CHLRE_12g497300v5 (Rhodanese domain-containing protein), Chlamydomonas reinhardtii

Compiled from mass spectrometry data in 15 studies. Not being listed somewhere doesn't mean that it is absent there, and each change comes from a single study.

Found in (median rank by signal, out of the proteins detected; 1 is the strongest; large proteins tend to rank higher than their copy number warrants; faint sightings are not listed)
cultured cells  #140 of 2600 (12 studies, middle half 120 to 200)

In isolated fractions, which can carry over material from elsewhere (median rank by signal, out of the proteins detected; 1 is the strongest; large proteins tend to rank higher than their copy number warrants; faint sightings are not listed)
thylakoids, BN-PAGE gel region  #27 of 820 (1 study)
cultured cells, thylakoids  #64 of 2200 (1 study)
cultured cells, thylakoid membranes  #58 of 1300 (1 study)
cultured cells, membranes  #81 of 1800 (1 study)